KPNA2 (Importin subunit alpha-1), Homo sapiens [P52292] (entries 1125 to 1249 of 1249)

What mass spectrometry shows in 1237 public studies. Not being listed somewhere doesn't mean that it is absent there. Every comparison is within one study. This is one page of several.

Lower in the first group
- day 3 vs day 0 of neuronal induction, 2D culture, in human ReNcell neural stem cells differentiated into neurons: 5.6x (n=2)
- day 8 vs day 0 of neuronal induction, 2D culture, in human ReNcell neural stem cells differentiated into neurons: 4.9x (n=2)
- day 18 vs day 0 of neuronal induction, 2D culture, in human ReNcell neural stem cells differentiated into neurons: 3.5x (n=2)
- day 3 vs day 0 of neuronal induction, 3D culture, in human ReNcell neural stem cells differentiated into neurons: 2x (n=2); this study has 2 more such comparisons
- 10 µM TBBPA vs DMSO (4 days), in in vitro differentiated human SGBS adipocytes: 1.5x (n=4)
- 10 µM TCBPA vs DMSO (4 days), in in vitro differentiated human SGBS adipocytes: 1.6x (n=4)
- retinoic acid (7 days) vs vehicle, in human SH-SY5Y neuroblastoma cells: 1.7x (n=3)
- differentiated vs undifferentiated, wild type, in human SH-SY5Y neuroblastoma cells: 1.6x (n=3)
- retinoic acid then retinoic acid plus TPA in 10% FBS for 6 days vs undifferentiated, in human SH-SY5Y neuroblastoma cells: 2.2x (n=3)
- retinoic acid then retinoic acid plus TPA in 3% FBS for 6 days vs undifferentiated, in human SH-SY5Y neuroblastoma cells: 1.6x (n=3)
- differentiation for 10 days vs undifferentiated, wild type, in human SH-SY5Y neuroblastoma cells: 5.7x (n=3)
- 10-fold excess cysteine vs complete medium (24 h), in human SKBR3 cells: 1.6x (n=3)
- doxycycline-induced EWSR1-FLI1 knockdown vs untreated, in human SK-ES-1 Ewing sarcoma cells with doxycycline-inducible EWSR1-FLI1 shRNA: 1.6x (n=3)
- 3D culture vs 2D culture, in human SK-HEP-1 hepatocellular carcinoma cells: 2.4x (n=4)
- 4 days vs 0 min of differentiation, in human pluripotent stem cells differentiating into cerebral organoids: 1.5x (n=4)
- 8 days vs 0 min of differentiation, in human pluripotent stem cells differentiating into cerebral organoids: 1.8x (n=4)
- FB23-2 (8 µM, 24 h) vs DMSO, in patient-derived SU-DIPGXIII diffuse midline glioma cells: 2.6x (n=3)
- hypoxia vs normoxia, both at pH 7.4, in human SW1222 colorectal cancer cells: 1.8x (n=3)
- hypoxia vs normoxia, both at pH 6.4, in human SW1222 colorectal cancer cells: 3x (n=3)
- acidic pH 6.4 vs pH 7.4, both in hypoxia, in human SW1222 colorectal cancer cells: 2.6x (n=3)
- oxaliplatin vs untreated, both with scramble siRNA, in human SW620 colorectal cancer cells: 1.7x (n=3)
- SW620 vs SW480 cells, in human SW620 colorectal adenocarcinoma cells vs human SW480 colorectal adenocarcinoma cells: 1.8x (n=3)
- day 60 vs day 40, in intact dorsal forebrain-enriched telencephalic organoids grown from human H9 embryonic stem cells: 1.3x (n=3)
- Sertoli cell only syndrome vs obstructive azoospermia with normal spermatogenesis, in formalin-fixed paraffin-embedded testis biopsies from men with azoospermia: 3.9x (n=9)
- PMA (24 h) vs untreated, in CAPN2 knockout cells, in human CAPN2-knockout THP-1 cells: 2.7x (n=4)
- MVA infection (12 h) vs mock-infected (12 h), in PMA-differentiated human THP-1 macrophages: 1.5x (n=2)
- MVA infection with cytosine arabinoside (12 h) vs mock-infected (12 h), in PMA-differentiated human THP-1 macrophages: 1.5x (n=2)
- LPS + IFNγ (48 h) vs PBS control, in PMA-differentiated human THP-1 macrophages: 7x (n=4)
- PMA-differentiated M0 macrophages vs undifferentiated THP-1 monocytes, in PMA-differentiated human THP-1 macrophages vs human THP-1 cells: 3.1x (n=3)
- 2% DMSO vs N2B27 medium without DMSO, in human naive pluripotent stem cells differentiated in 2D culture toward trophectoderm: 1.7x
- DON vs untreated, in human U1 promonocytic cells latently infected with HIV-1: 1.7x (n=3)
- DON plus prostratin vs untreated, in human U1 promonocytic cells latently infected with HIV-1: 1.9x (n=3)
- Nutlin-3a (24 h) vs DMSO, in parental cells, in human U2OS osteosarcoma cells: 2x (n=10)
- Nutlin-3a (24 h) vs DMSO, in RFX7 knock-out cells, in human U2OS osteosarcoma cells: 2x (n=10)
- DON vs untreated, in human U937 promonocytic cells: 1.6x (n=3)
- DON plus prostratin vs untreated, in human U937 promonocytic cells: 1.7x (n=3)
- 1 mM glyoxal (48 h) vs untreated, in primary human umbilical vein endothelial cells (HUVEC) cultured in vitro: 2.3x (n=4)
- 100 mM ethanol for 48 h vs untreated, in human VL-17A cells (HepG2 derivative overexpressing alcohol dehydrogenase and CYP2E1): 1.8x (n=5)
- TA shRNA knockdown vs no knockdown, both with doxycycline for 9 days, in human WaGa Merkel cell carcinoma cells: 9.8x (n=3)
- TA shRNA knockdown vs wild type (10 days), in human WaGa Merkel cell carcinoma cells: 4.4x (n=3)
- etoposide-resistant WERI-ETOR vs parental WERI-RB1, in human WERI-RB1 retinoblastoma cells: 1.6x (n=5)
- aging vs control, in human WI-38 fibroblast cells: 3.4x

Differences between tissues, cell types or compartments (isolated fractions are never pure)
- embryonal carcinoma cells vs foreskin fibroblasts, in Homo sapiens: 64x higher (n=3)
- membrane/organelle fraction vs cytosol, resting cells, in Homo sapiens CD4+ T cells: 1.6x lower (n=3)
- cortical plate vs ventricular zone, in microdissected layers of human developing neocortex: 7.6x lower (n=4, technical repeats)
- nucleus vs cytoplasm in mock-infected cells, in Homo sapiens cultured cells: 3.5x higher (n=4)
- embryonic stem cells vs foreskin fibroblasts, in Homo sapiens: 81x higher (n=3)
- fibroblasts vs embryonic stem cells, in Homo sapiens: 5.2x lower (n=3)
- fibroblasts vs iPSCs, in Homo sapiens: 3.6x lower (n=3)
- foreskin fibroblasts vs H9 embryonic stem cells, in Homo sapiens: 3x lower (n=3)
- foreskin fibroblasts vs HS980 embryonic stem cells, in Homo sapiens: 2.7x lower (n=3)
- HBMEC/ciB vs hCMEC/D3 plasma membrane, in Homo sapiens plasma membrane: 1.5x higher (n=3)
- immortalized HCMEC/D3 cells vs primary HBMVEC, in Homo sapiens: 1.8x higher (n=3)
- HCT116 vs HCT15 cells, both with BSA vehicle, in Homo sapiens: 1.5x higher (n=6)
- nuclear fraction vs cytoplasmic fraction, in Homo sapiens HEK293F cells: 1.7x higher (n=4)
- HepG2 cells vs PH5CH hepatocytes, in Homo sapiens: 3.6x lower (n=3)
- HT-29 cells vs iPSCs, in Homo sapiens: 1.9x lower (n=3)
- Huh-7 Lunet hepatoma cells vs HEK293 cells, in Homo sapiens: 1.5x lower (n=4)
- HUVECs vs iPSCs, in Homo sapiens: 7x lower (n=3)
- hiPS cells vs HEK293 cells, both carrying inducible KRAB-dCas9, in Homo sapiens: 1.7x higher (n=3)
- 100,000 g pellet vs 10,000 g pellet, in extracellular vesicles from conditioned medium of human Jurkat cells: 1.7x lower (n=3)
- KURAMOCHI vs OVSAHO cells, in Homo sapiens: 2.3x lower (n=6)
- KURAMOCHI vs NIHOVCAR3 cells, in Homo sapiens: 5x lower (n=6)
- KURAMOCHI vs CAOV3 cells, in Homo sapiens: 3x lower (n=6)
- MCF-7 vs HEK293 cells, in Homo sapiens: 2x lower (n=3)
- MDA-MB-453 exosomes vs MCF7 exosomes, in Homo sapiens extracellular vesicles: 2.7x higher (n=4)
- nucleus vs whole cell input, in human neural stem cells: 1.7x higher (n=4)
- nucleus vs cytosol, in human neural stem cells: 1.8x higher (n=4)
- hSYN1::dTomato+ neurons vs SOX2::EGFP+ progenitors at day 40, in Homo sapiens: 1.5x lower (n=3)
- hSYN1::dTomato+ neurons vs SOX2::EGFP+ progenitors at day 60, in Homo sapiens: 1.7x lower (n=3)
- hSYN1::dTomato+ neurons vs SOX2::EGFP+ progenitors at day 90, in Homo sapiens: 1.5x lower (n=3)
- hSYN1::dTomato+ neurons vs SOX2::EGFP+ progenitors at day 120, in Homo sapiens: 1.4x lower (n=3)
- RKO cells vs iPSCs, in Homo sapiens: 2.1x lower (n=3)
- SCC-25 cells vs HSC-6 cells, in Homo sapiens: 2.6x lower (n=3)
- small extracellular vesicles vs cell lysate, in human SW480 colorectal cancer cells: 2.4x lower (n=3)
- large extracellular vesicles vs cell lysate, in human SW480 colorectal cancer cells: 2.1x lower (n=3)
- small extracellular vesicles vs cell lysate, in human SW620 colorectal cancer cells: 9x lower (n=3)
- large extracellular vesicles vs cell lysate, in human SW620 colorectal cancer cells: 4.9x lower (n=3)
- small membrane-bound remnants vs cell lysate, in human SW620 colorectal cancer cells: 2x lower (n=3)
- extruded nanovesicles vs whole cell lysate, in Homo sapiens trophectoderm stem cells: 4.8x lower (n=5)
- extracellular vesicles vs whole cell lysate, in Homo sapiens trophectoderm stem cells: 2x lower (n=6)

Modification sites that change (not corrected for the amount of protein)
- K22 acetylation (P52292): KANSL2 knockout vs wild type, in human JJN3 multiple myeloma cells: 1.6x higher (n=4)
- S24 phosphorylation (P52292): 30 min anti-IgM stimulation vs unstimulated, both with DMSO solvent, in human BL-2 Burkitt lymphoma cells: 2x lower (n=2)
- S24 phosphorylation (P52292): vvDD-IL2 vaccinia virus infection vs mock, in human PANC-1 pancreatic carcinoma cells: 2.3x lower (n=4)
- S24 phosphorylation (P52292): DYRK1A(WT)-SFB overexpression vs parental, in human RPE-1 retinal pigment epithelial cells: 3.9x lower (n=4)
- S24 phosphorylation (P52292): kinase-dead DYRK1A(K188R)-SFB vs wild-type DYRK1A-SFB overexpression, in human RPE-1 retinal pigment epithelial cells: 3.4x higher (n=4)
- S24 phosphorylation (P52292): 4 days vs 0 min of differentiation, in human pluripotent stem cells differentiating into cerebral organoids: 2.3x lower (n=4)
- S24 phosphorylation (P52292): 8 days vs 0 min of differentiation, in human pluripotent stem cells differentiating into cerebral organoids: 2.2x lower (n=4)
- S490 phosphorylation (P52292): Salmonella infection (2 h) vs uninfected, in human HCT116 cells: 2x higher (n=3)
- S490 phosphorylation (P52292): USP7 inhibitor (2 h) vs untreated, in human retinal pigment epithelial cells: 2.4x higher (n=3)
- S490 phosphorylation (P52292): USP7 inhibitor (4 h) vs untreated, in human retinal pigment epithelial cells: 4.9x higher (n=2)
- S490 phosphorylation (P52292): okadaic acid vs untreated, in human retinal pigment epithelial cells: 2.5x higher (n=3)
- S490 phosphorylation (P52292): DYRK1A(WT)-SFB overexpression vs parental, in human RPE-1 retinal pigment epithelial cells: 2x lower (n=4)
- S490 phosphorylation (P52292): kinase-dead DYRK1A(K188R)-SFB vs wild-type DYRK1A-SFB overexpression, in human RPE-1 retinal pigment epithelial cells: 1.7x higher (n=4)
- S490 phosphorylation (P52292): LB-100 (4 µM, 12 h) vs untreated, in human SW-480 colorectal adenocarcinoma cells: 2x higher (n=4)
- S54 phosphorylation (P52292): 10% serum (10 min) vs untreated, in human DLD-1 cells: 2.3x higher (n=4)
- S55 phosphorylation (P52292): 10% serum (10 min) vs untreated, in human cardiac myocytes (HCM) in culture: 6x higher (n=4)
- S55 phosphorylation (P52292): Salmonella infection (30 min) vs uninfected, in human HCT116 cells: 1.8x higher (n=3)
- S55 phosphorylation (P52292): DYRK1A(WT)-SFB overexpression vs parental, in human RPE-1 retinal pigment epithelial cells: 1.8x lower (n=4)
- S55 phosphorylation (P52292): kinase-dead DYRK1A(K188R)-SFB vs wild-type DYRK1A-SFB overexpression, in human RPE-1 retinal pigment epithelial cells: 1.7x higher (n=4)
- S55 phosphorylation (P52292): MRTX1257 (72 h) vs DMSO, in human SW837 colorectal cancer cells: 1.6x lower (n=4)
- S62 phosphorylation (P52292): hypoxia and glucose deprivation vs normoxia and glucose-replete, in human 5637 bladder cancer cells: 3.6x lower (n=3)
- S62 phosphorylation (P52292): vincristine vs untreated, in human BE(2)-C MYCN-amplified neuroblastoma cells: 6x higher (n=3)
- S62 phosphorylation (P52292): orthochromatic stage vs polychromatophilic stage, in FACS-sorted erythroid cells from in vitro differentiation of human CD34+ hematopoietic stem and progenitor cells: 3x lower (n=4)
- S62 phosphorylation (P52292): MRTX1257 (24 h) vs DMSO, in human MIA PaCa-2 pancreatic cancer cells: 2x lower (n=4)
- S62 phosphorylation (P52292): vvDD-IL2 vaccinia virus infection vs mock, in human PANC-1 pancreatic carcinoma cells: 1.4x lower (n=4)
- S62 phosphorylation (P52292): copanlisib (24 h) vs vehicle control (24 h), in human pancreatic ductal adenocarcinoma cells: 1.7x lower (n=3)
- S62 phosphorylation (P52292): copanlisib plus subasumstat (24 h) vs vehicle control (24 h), in human pancreatic ductal adenocarcinoma cells: 1.8x lower (n=3)
- S62 phosphorylation (P52292): DYRK1B-SFB overexpression (doxycycline, 36 h) vs DYRK1B control line, in human RPE1 epithelial cells: 2.5x lower (n=2)
- S62 phosphorylation (P52292): DYRK1A(WT)-SFB overexpression vs parental, in human RPE-1 retinal pigment epithelial cells: 1.9x lower (n=4)
- S62 phosphorylation (P52292): kinase-dead DYRK1A(K188R)-SFB vs wild-type DYRK1A-SFB overexpression, in human RPE-1 retinal pigment epithelial cells: 2x higher (n=4)
- S62 phosphorylation (P52292): 4 days vs 0 min of differentiation, in human pluripotent stem cells differentiating into cerebral organoids: 1.7x lower (n=4)
- S62 phosphorylation (P52292): 8 days vs 0 min of differentiation, in human pluripotent stem cells differentiating into cerebral organoids: 2x lower (n=4)
- S62 phosphorylation (P52292): MRTX1257 (24 h) vs DMSO, in human SW837 colorectal cancer cells: 1.4x lower (n=4)
- S62 phosphorylation (P52292): MRTX1257 (72 h) vs DMSO, in human SW837 colorectal cancer cells: 2.2x lower (n=4)
- S62 phosphorylation (P52292): 10 µM ALGERNON (72 h) vs untreated, in human U251 glioblastoma cells: 1.9x higher (n=4)
- S62 phosphorylation (P52292): ETC-159 (56 h) vs vehicle, in orthotopic xenograft tumours of human HPAF-II pancreatic cancer cells in NSG mice: 3.9x lower (n=5)
- T25 phosphorylation (P52292): MRTX1257 (24 h) vs DMSO, in human NCI-H358 lung cancer cells: 1.4x lower (n=4)
- T25 phosphorylation (P52292): MRTX1257 (24 h) vs DMSO, in human MIA PaCa-2 pancreatic cancer cells: 1.9x lower (n=4)
- T61 phosphorylation (P52292): okadaic acid vs untreated, in human retinal pigment epithelial cells: 1.3x higher (n=3)
- T61 phosphorylation (P52292): DYRK1B-SFB overexpression (doxycycline, 36 h) vs DYRK1B control line, in human RPE1 epithelial cells: 2.9x lower (n=2)
- T61 phosphorylation (P52292): 4 days vs 0 min of differentiation, in human pluripotent stem cells differentiating into cerebral organoids: 1.6x lower (n=4)
- T61 phosphorylation (P52292): 8 days vs 0 min of differentiation, in human pluripotent stem cells differentiating into cerebral organoids: 1.6x lower (n=4)
- T9 phosphorylation (P52292): hypoxia and glucose deprivation vs normoxia and glucose-replete, in human 5637 bladder cancer cells: quantified only in 5637 normoxia (n=3)
- T9 phosphorylation (P52292): LB-100 (4 µM, 12 h) vs untreated, in human SW-480 colorectal adenocarcinoma cells: 6.4x higher (n=4)